**ndufs1.L (NADH-ubiquinone oxidoreductase 75 kDa subunit, mitochondrial) in Xenopus laevis**

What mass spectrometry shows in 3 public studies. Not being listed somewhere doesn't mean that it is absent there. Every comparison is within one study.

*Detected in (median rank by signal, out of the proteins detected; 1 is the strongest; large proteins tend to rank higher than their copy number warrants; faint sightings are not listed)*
animal cap blastomeres; #320 of 740 (1 study)
oocytes; #2300 of 5100 (1 study)

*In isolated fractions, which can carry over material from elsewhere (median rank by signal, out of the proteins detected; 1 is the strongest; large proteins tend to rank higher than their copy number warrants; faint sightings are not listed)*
D11 blastomere, aspirated subcellular portion; #240 of 1200 (1 study)